# INP52 (Polyphosphatidylinositol phosphatase INP52) in Saccharomyces cerevisiae

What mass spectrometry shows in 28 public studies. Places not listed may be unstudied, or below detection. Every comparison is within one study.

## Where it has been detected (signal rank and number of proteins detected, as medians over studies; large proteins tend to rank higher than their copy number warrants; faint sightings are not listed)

  cultured cells [#2000 of 3700 (21 studies, middle half 1700 to 2300)]

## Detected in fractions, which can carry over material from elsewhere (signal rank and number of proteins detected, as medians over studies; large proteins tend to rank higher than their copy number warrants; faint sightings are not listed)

  cultured cells, chromatin [#860 of 4300 (2 studies, 660 to 1100)]

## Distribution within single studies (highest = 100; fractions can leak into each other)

  fractions of cultured cells: crude membranes 100, whole 63, carbonate-washed membranes 56, ER membranes, Rtn1 immunoisolation 49

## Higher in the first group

  tunicamycin (4 h) vs untreated, in wild-type Saccharomyces cerevisiae cells grown in SCD medium: 2.6x (n=4)
  rpn4 deletion vs wild type, both untreated, in wild-type Saccharomyces cerevisiae cells grown in SCD medium: 2x (n=4)
  tunicamycin (4 h) vs untreated, in rpn4 deletion cells, in wild-type Saccharomyces cerevisiae cells grown in SCD medium: 1.7x (n=4)
  8 mM DTT (2 h) vs untreated, in whole-cell homogenate of Saccharomyces cerevisiae (strain SSY122) cells grown in SCD medium: 2.7x (n=3)
  2 ug/ml tunicamycin (3 h) vs untreated, in whole-cell homogenate of Saccharomyces cerevisiae (strain SSY122) cells grown in SCD medium: 2.8x (n=3)

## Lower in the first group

  nitrogen limitation (C/N 50) vs carbon limitation, in Saccharomyces cerevisiae chemostat cultures at dilution rate 0.2 per hour: 1.3x (n=2)
  Zeocin vs untreated, in arp8 deletion cells, in whole-cell extract of alpha-factor G1-arrested Saccharomyces cerevisiae cells: 1.4x (n=3)
  Zeocin vs untreated, in nhp6a nhp6b double deletion cells, in whole-cell extract of alpha-factor G1-arrested Saccharomyces cerevisiae cells: 1.3x (n=3)
  nocodazole mitotic arrest (90 min) vs early S-phase (30 min) after release from G1, in W303 Saccharomyces cerevisiae cells synchronized in G1 with alpha factor and released: 1.5x (n=3)

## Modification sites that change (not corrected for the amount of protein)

  S1005 phosphorylation (P50942): starvation vs exponential growth, in Saccharomyces cerevisiae BY4741 cells: quantified only in Exponential (n=2)
  S1016 phosphorylation (P50942): starvation vs exponential growth, in Saccharomyces cerevisiae BY4741 cells: quantified only in Exponential (n=2)
  S1082 phosphorylation (P50942): starvation vs exponential growth, in Saccharomyces cerevisiae BY4741 cells: 3.7x higher (n=2)
  S1142 phosphorylation (P50942): 8 days of starvation vs exponential growth, both untreated, in Saccharomyces cerevisiae cells grown in SD medium: quantified only in day 8 untreated (n=3)
  S1148 phosphorylation (P50942): 8 days of starvation vs exponential growth, both untreated, in Saccharomyces cerevisiae cells grown in SD medium: 1.8x higher (n=3)
  S1148 phosphorylation (P50942): starvation vs exponential growth, in Saccharomyces cerevisiae BY4741 cells: 7.5x higher (n=2)
  S152 phosphorylation (P50942): rapamycin for 1 h vs untreated, in npr1 deletion cells, in Saccharomyces cerevisiae cells grown in synthetic dextrose complete medium: 1.7x higher (n=3)
  S955 phosphorylation (P50942): nitrogen starvation vs exponential growth, wild type, in Saccharomyces cerevisiae wild-type cells grown in synthetic dextrose complete medium: 3.4x higher (n=6)
  S962 phosphorylation (P50942): nitrogen starvation vs exponential growth, wild type, in Saccharomyces cerevisiae wild-type cells grown in synthetic dextrose complete medium: 2.8x higher (n=6)
  T1032 phosphorylation (P50942): 8 days of starvation vs exponential growth, both untreated, in Saccharomyces cerevisiae cells grown in SD medium: quantified only in day 8 untreated (n=3)